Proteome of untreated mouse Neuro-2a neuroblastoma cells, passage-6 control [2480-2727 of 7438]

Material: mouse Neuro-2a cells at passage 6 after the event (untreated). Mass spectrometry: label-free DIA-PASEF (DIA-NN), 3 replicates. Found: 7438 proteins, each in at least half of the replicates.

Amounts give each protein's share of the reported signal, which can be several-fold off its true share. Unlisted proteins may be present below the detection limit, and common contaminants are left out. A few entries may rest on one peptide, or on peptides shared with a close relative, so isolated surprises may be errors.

Zfp644 (Zinc finger protein 644): 69 ppm; Gtf2e2 (General transcription factor IIE subunit 2): 69 ppm; Hspa2 (Heat shock-related 70 kDa protein 2): 69 ppm; Pik3r1 (Phosphatidylinositol 3-kinase regulatory subunit alpha): 69 ppm; R3hdm2 (R3H domain-containing protein 2): 69 ppm; Ndufs8 (NADH dehydrogenase [ubiquinone] iron-sulfur protein 8, mitochondrial): 69 ppm; Dnajc16 (DnaJ homolog subfamily C member 16): 69 ppm; Lig1 (DNA ligase 1): 69 ppm.
Rbm6 (RNA-binding motif protein 6): 69 ppm; Slc12a2 (Solute carrier family 12 member 2): 69 ppm; Polrmt (DNA-directed RNA polymerase, mitochondrial): 69 ppm; Gatad2b (Transcriptional repressor p66-beta): 69 ppm; Naa25 (N-alpha-acetyltransferase 25, NatB auxiliary subunit): 69 ppm; Nacad (NAC-alpha domain-containing protein 1): 69 ppm; Hmgb3 (High mobility group protein B3): 69 ppm; Vax2 (Ventral anterior homeobox 2): 69 ppm.
Orc2 (Origin recognition complex subunit 2): 69 ppm; Dnajc1 (DnaJ homolog subfamily C member 1): 69 ppm; Dctn1 (Dynactin subunit 1): 69 ppm; Hexb (Beta-hexosaminidase subunit beta): 69 ppm; Mrpl15 (Large ribosomal subunit protein uL15m): 69 ppm; Emg1 (Ribosomal RNA small subunit methyltransferase NEP1): 68 ppm; Acaa1a/Acaa1b (3-ketoacyl-CoA thiolase A, peroxisomal): 68 ppm; Map7d2 (MAP7 domain-containing protein 2): 68 ppm.
Sfswap (Splicing factor, suppressor of white-apricot homolog): 68 ppm; Isca2 (Iron-sulfur cluster assembly 2 homolog, mitochondrial): 68 ppm; Slc29a1 (Equilibrative nucleoside transporter 1): 68 ppm; Atp7a (Copper-transporting ATPase 1): 68 ppm; Comtd1 (Catechol O-methyltransferase domain-containing protein 1): 68 ppm; Pdlim7 (PDZ and LIM domain protein 7): 68 ppm; Fam20b (Glycosaminoglycan xylosylkinase): 68 ppm; Brd1 (Bromodomain-containing protein 1): 68 ppm.
Rpl37a (Large ribosomal subunit protein eL43): 68 ppm; Kif4 (Chromosome-associated kinesin KIF4): 68 ppm; Ifitm2/Ifitm3 (Interferon-induced transmembrane protein 2): 68 ppm; Pfkm (ATP-dependent 6-phosphofructokinase, muscle type): 68 ppm; Pacc1 (Proton-activated chloride channel): 68 ppm; Mmaa (Methylmalonic aciduria type A homolog, mitochondrial): 68 ppm; Eloa (Elongin-A): 68 ppm; Kctd5 (BTB/POZ domain-containing protein KCTD5): 68 ppm.
Vps29 (Vacuolar protein sorting-associated protein 29): 68 ppm; Brd3 (Bromodomain-containing protein 3): 68 ppm; Pecr (Peroxisomal trans-2-enoyl-CoA reductase): 68 ppm; Ccdc137 (Coiled-coil domain-containing protein 137): 68 ppm; Lmtk2 (Serine/threonine-protein kinase LMTK2): 68 ppm; Imp3 (U3 small nucleolar ribonucleoprotein protein IMP3): 68 ppm; Wipf3 (WAS/WASL-interacting protein family member 3): 68 ppm; Naxe (NAD(P)H-hydrate epimerase): 68 ppm.
Trip11 (Thyroid hormone receptor interactor 11): 67 ppm; Rab23 (Ras-related protein Rab-23): 67 ppm; Lgmn (Legumain): 67 ppm; Sdad1 (Protein SDA1 homolog): 67 ppm; Pitpna (Phosphatidylinositol transfer protein alpha isoform): 67 ppm; Znf148 (Zinc finger protein 148): 67 ppm; Carmil1 (F-actin-uncapping protein LRRC16A): 67 ppm; Slc35b2 (Adenosine 3'-phospho 5'-phosphosulfate transporter 1): 67 ppm.
Fam91a1 (Protein FAM91A1): 67 ppm; Rcl1 (RNA 3'-terminal phosphate cyclase-like protein): 67 ppm; Mettl9 (Protein-L-histidine N-pros-methyltransferase): 67 ppm; Zeb2 (Zinc finger E-box-binding homeobox 2): 67 ppm; P4ha2 (Procollagen-proline 4-dioxygenase): 67 ppm; Spag9 (C-Jun-amino-terminal kinase-interacting protein 4): 67 ppm; Gtf2f1 (General transcription factor IIF subunit 1): 67 ppm; Dnm1 (Dynamin-1): 67 ppm.
Letmd1 (LETM1 domain-containing protein 1): 67 ppm; Rnpc3 (RNA-binding region-containing protein 3): 67 ppm; Pop7 (Ribonuclease P protein subunit p20): 67 ppm; Dync1li1 (Cytoplasmic dynein 1 light intermediate chain 1): 67 ppm; Ezh1/Ezh2 (Histone-lysine N-methyltransferase EZH1): 67 ppm; Capn5 (Calpain-5): 67 ppm; Ndufb11 (NADH dehydrogenase [ubiquinone] 1 beta subcomplex subunit 11, mitochondrial): 67 ppm; Adgb (Androglobin): 67 ppm.
Rhog (Rho-related GTP-binding protein RhoG): 67 ppm; Cstf2t (Cleavage stimulation factor subunit 2 tau variant): 67 ppm; Atpsckmt (ATP synthase subunit C lysine N-methyltransferase): 67 ppm; Gclm (Glutamate--cysteine ligase regulatory subunit): 67 ppm; Vps72 (Vacuolar protein sorting-associated protein 72 homolog): 67 ppm; Tmem87a (Transmembrane protein 87A): 67 ppm; Ppil4 (Peptidyl-prolyl cis-trans isomerase-like 4): 67 ppm; Hells (Lymphocyte-specific helicase): 67 ppm.
Rab32/Rab38 (Ras-related protein Rab-32): 67 ppm; Trps1 (Zinc finger transcription factor Trps1): 67 ppm; Mbd3 (Methyl-CpG-binding domain protein 3): 67 ppm; Zdhhc17 (Palmitoyltransferase ZDHHC17): 67 ppm; Atl3 (Atlastin-3): 67 ppm; Stk26/Stk24 (Serine/threonine-protein kinase 26): 66 ppm; Ppat (Amidophosphoribosyltransferase): 66 ppm; Abi1/Abi2 (Abl interactor 1): 66 ppm.
Ndufb9 (NADH dehydrogenase [ubiquinone] 1 beta subcomplex subunit 9): 66 ppm; Lypla1 (Acyl-protein thioesterase 1): 66 ppm; Pitpnb (Phosphatidylinositol transfer protein beta isoform): 66 ppm; Thoc5 (THO complex subunit 5 homolog): 66 ppm; Las1l (Ribosomal biogenesis protein LAS1L): 66 ppm; Kri1 (Protein KRI1 homolog): 66 ppm; Rheb (GTP-binding protein Rheb): 66 ppm; Ahsa2 (Activator of 90 kDa heat shock protein ATPase homolog 2): 66 ppm.
Ebp (3-beta-hydroxysteroid-Delta(8),Delta(7)-isomerase): 66 ppm; Mfn2 (Mitofusin-2): 66 ppm; Emc3 (ER membrane protein complex subunit 3): 66 ppm; Isca1 (Iron-sulfur cluster assembly 1 homolog, mitochondrial): 66 ppm; Exosc8 (Exosome complex component RRP43): 66 ppm; Szrd1 (SUZ RNA-binding domain-containing): 66 ppm; Scaf4 (SR-related and CTD-associated factor 4): 66 ppm; Phf2 (Lysine-specific demethylase PHF2): 66 ppm.
Pdcd6 (Programmed cell death protein 6): 66 ppm; Pogz (Pogo transposable element with ZNF domain): 66 ppm; Snx12 (Sorting nexin-12): 66 ppm; Stx4 (Syntaxin-4): 66 ppm; Pdpr (Pyruvate dehydrogenase phosphatase regulatory subunit, mitochondrial): 66 ppm; Slc7a1 (High affinity cationic amino acid transporter 1): 66 ppm; Pgls (6-phosphogluconolactonase): 66 ppm; Sar1a (GTP-binding protein SAR1a): 66 ppm.
Col6a5 (Collagen alpha-5(VI) chain): 66 ppm; Tagln3 (Transgelin-3): 66 ppm; Elovl1 (Very long chain fatty acid elongase 1): 65 ppm; Rpl7l1 (Large ribosomal subunit protein uL30-like 1): 65 ppm; As3mt (Arsenite methyltransferase): 65 ppm; Tmem106b (Transmembrane protein 106B): 65 ppm; Cnot1 (CCR4-NOT transcription complex subunit 1): 65 ppm; Ehhadh (Peroxisomal bifunctional enzyme): 65 ppm.
Rpp25l (Ribonuclease P protein subunit p25-like protein): 65 ppm; Malsu1 (Mitochondrial assembly of ribosomal large subunit protein 1): 65 ppm; Tspan7 (Tetraspanin-7): 65 ppm; Ssbp2 (Single-stranded DNA-binding protein 2): 65 ppm; Akap13 (A-kinase anchor protein 13): 65 ppm; Ado (2-aminoethanethiol dioxygenase): 65 ppm; Smap (Small acidic protein): 65 ppm; Cndp2 (Cytosolic non-specific dipeptidase): 65 ppm.
Terf2 (Telomeric repeat-binding factor 2): 65 ppm; Slc4a1ap (Solute carrier family 4 (anion exchanger), member 1, adaptor protein): 65 ppm; Tgoln2/Tgoln1 (Trans-Golgi network integral membrane protein 2): 65 ppm; Tmcc3 (Transmembrane and coiled-coil domain protein 3): 65 ppm; Hacd3 (Very-long-chain (3R)-3-hydroxyacyl-CoA dehydratase 3): 65 ppm; Tlk2 (Serine/threonine-protein kinase tousled-like 2): 65 ppm; Dohh (Deoxyhypusine hydroxylase): 65 ppm; Atp6ap1 (V-type proton ATPase subunit S1): 65 ppm.
Kiaa0319l (Dyslexia-associated protein KIAA0319-like protein): 65 ppm; Ap3d1 (AP-3 complex subunit delta-1): 65 ppm; Cuedc2 (CUE domain-containing protein 2): 65 ppm; Gkap1 (G kinase-anchoring protein 1): 65 ppm; Pcyox1 (Prenylcysteine oxidase 1): 65 ppm; Slc15a4 (Solute carrier family 15 member 4): 65 ppm; Crat (Carnitine O-acetyltransferase): 65 ppm; Fndc3a (Fibronectin type-III domain-containing protein 3A): 65 ppm.
Prkaa1 (5'-AMP-activated protein kinase catalytic subunit alpha-1): 65 ppm; Xpo5 (Exportin-5): 65 ppm; Gpatch4 (G patch domain-containing protein 4): 65 ppm; Gpt2 (Alanine aminotransferase 2): 64 ppm; Nipsnap3b (Protein NipSnap homolog 3B): 64 ppm; Rnmt (mRNA cap guanine-N(7) methyltransferase): 64 ppm; Mrps17 (Small ribosomal subunit protein uS17m): 64 ppm; Pds5a (Sister chromatid cohesion protein PDS5 homolog A): 64 ppm.
Surf1 (Surfeit locus protein 1): 64 ppm; Kct2 (Keratinocyte-associated transmembrane protein 2): 64 ppm; Rpl36 (Large ribosomal subunit protein eL36): 64 ppm; Ufc1 (Ubiquitin-fold modifier-conjugating enzyme 1): 64 ppm; Mien1 (Migration and invasion enhancer 1): 64 ppm; Mob1a/Mob1b (MOB kinase activator 1A): 64 ppm; Nagpa (N-acetylglucosamine-1-phosphodiester alpha-N-acetylglucosaminidase): 64 ppm; Atrx (Transcriptional regulator ATRX): 64 ppm.
Slu7 (Pre-mRNA-splicing factor SLU7): 64 ppm; Coasy (Bifunctional coenzyme A synthase): 64 ppm; Csnk2a2 (Casein kinase II subunit alpha'): 64 ppm; Tex264 (Testis-expressed protein 264 homolog): 64 ppm; Cnot3 (CCR4-NOT transcription complex subunit 3): 64 ppm; Ap1g1 (AP-1 complex subunit gamma-1): 64 ppm; Unc45a (Protein unc-45 homolog A): 64 ppm; Aqr (RNA helicase aquarius): 64 ppm.
Vps45 (Vacuolar protein sorting-associated protein 45): 64 ppm; Rexo2 (Oligoribonuclease, mitochondrial): 64 ppm; Orc3 (Origin recognition complex subunit 3): 64 ppm; Gprin1 (G protein-regulated inducer of neurite outgrowth 1): 64 ppm; Celf6 (CUGBP Elav-like family member 6): 64 ppm; Nol12 (Nucleolar protein 12): 64 ppm; Sbds (Ribosome maturation protein SBDS): 64 ppm; Hpca/Hpcal1 (Neuron-specific calcium-binding protein hippocalcin): 64 ppm.
Ppm1b (Protein phosphatase 1B): 64 ppm; Znf512 (Zinc finger protein 512): 64 ppm; Lsm4 (U6 snRNA-associated Sm-like protein LSm4): 64 ppm; Pet100 (Protein PET100 homolog, mitochondrial): 63 ppm; Tsg101 (Tumor susceptibility gene 101 protein): 63 ppm; Nde1 (Nuclear distribution protein nudE homolog 1): 63 ppm; Nans (N-acetylneuraminate-9-phosphate synthase): 63 ppm; Nup42 (Nucleoporin NUP42): 63 ppm.
Golga4 (Golgin subfamily A member 4): 63 ppm; Commd4 (COMM domain-containing protein 4): 63 ppm; Prpf38b (Pre-mRNA-splicing factor 38B): 63 ppm; Rasa3 (Ras GTPase-activating protein 3): 63 ppm; Rap1gds1 (Rap1 GTPase-GDP dissociation stimulator 1): 63 ppm; Rbm27 (RNA-binding protein 27): 63 ppm; Ccdc12 (Coiled-coil domain-containing protein 12): 63 ppm; Arl15 (ADP-ribosylation factor-like protein 15): 63 ppm.
Fam177a1 (Protein FAM177A1): 63 ppm; Fam131b (Protein FAM131B): 63 ppm; Tmem192 (Transmembrane protein 192): 63 ppm; Cyfip1 (Cytoplasmic FMR1-interacting protein 1): 63 ppm; Tub/Tulp1 (Tubby protein): 63 ppm; Lmf1 (Lipase maturation factor 1): 63 ppm; Map1s (Microtubule-associated protein 1S): 63 ppm; Cmss1 (Protein CMSS1): 63 ppm.
Gapvd1 (GTPase-activating protein and VPS9 domain-containing protein 1): 63 ppm; Eif2b2 (Translation initiation factor eIF2B subunit beta): 63 ppm; Fn1 (Fibronectin): 63 ppm; Myo1b (Unconventional myosin-Ib): 63 ppm; Igf2bp3 (Insulin-like growth factor 2 mRNA-binding protein 3): 63 ppm; Myt1 (Myelin transcription factor 1): 63 ppm; Ak4 (Adenylate kinase 4, mitochondrial): 63 ppm; Copz1 (Coatomer subunit zeta-1): 63 ppm.
Ramac (RNA guanine-N7 methyltransferase activating subunit): 63 ppm; Slc25a25 (Mitochondrial adenyl nucleotide antiporter SLC25A25): 63 ppm; Ndufaf3 (NADH dehydrogenase [ubiquinone] 1 alpha subcomplex assembly factor 3): 63 ppm; Ebf3/Ebf4/Ebf1 (Transcription factor COE3): 63 ppm; Cdc42ep1 (Cdc42 effector protein 1): 63 ppm; Pramel15 (PRAME-like 15): 63 ppm; Pno1 (RNA-binding protein PNO1): 63 ppm; Hccs (Holocytochrome c-type synthase): 63 ppm.
Them6 (Protein THEM6): 63 ppm; Abracl (Costars family protein ABRACL): 63 ppm; Ndufb7 (NADH dehydrogenase [ubiquinone] 1 beta subcomplex subunit 7): 62 ppm; Pus1 (Pseudouridylate synthase 1 homolog): 62 ppm; Amfr (E3 ubiquitin-protein ligase AMFR): 62 ppm; Aars2 (Alanine--tRNA ligase, mitochondrial): 62 ppm; A430005L14Rik (UPF0688 protein C1orf174 homolog): 62 ppm; Nsdhl (Sterol-4-alpha-carboxylate 3-dehydrogenase, decarboxylating): 62 ppm.
Zc3h13 (Zinc finger CCCH domain-containing protein 13): 62 ppm; Baz2a (Bromodomain adjacent to zinc finger domain protein 2A): 62 ppm; Tmem259 (Membralin): 62 ppm; Ing5 (Inhibitor of growth protein 5): 62 ppm; Mrpl43 (39S ribosomal protein L43, mitochondrial): 62 ppm; Ensa (Alpha-endosulfine): 62 ppm; Ssna1 (Microtubule nucleation factor SSNA1): 62 ppm; Uba2 (SUMO-activating enzyme subunit 2): 62 ppm.
Tcf25 (Ribosome quality control complex subunit TCF25): 62 ppm; Tbc1d23 (TBC1 domain family member 23): 62 ppm; Uck1/Uck2 (Uridine-cytidine kinase 1): 62 ppm; Abcd3 (ATP-binding cassette sub-family D member 3): 62 ppm; Lrrfip2 (Leucine-rich repeat flightless-interacting protein 2): 62 ppm; Gtf2b (Transcription initiation factor IIB): 62 ppm; Usp9x/Usp9y (Ubiquitin carboxyl-terminal hydrolase 9X): 62 ppm; Txnl4a (Thioredoxin-like protein 4A): 62 ppm.
Rabl3 (Rab-like protein 3): 62 ppm; Ube3c (Ubiquitin-protein ligase E3C): 62 ppm; Camlg (Guided entry of tail-anchored proteins factor CAMLG): 62 ppm; Jph4 (Junctophilin-4): 62 ppm; Mug1 (Murinoglobulin-1): 62 ppm; Eri1 (3'-5' exoribonuclease 1): 62 ppm; Tmem11 (Transmembrane protein 11, mitochondrial): 62 ppm; Ptk2 (Focal adhesion kinase 1): 62 ppm.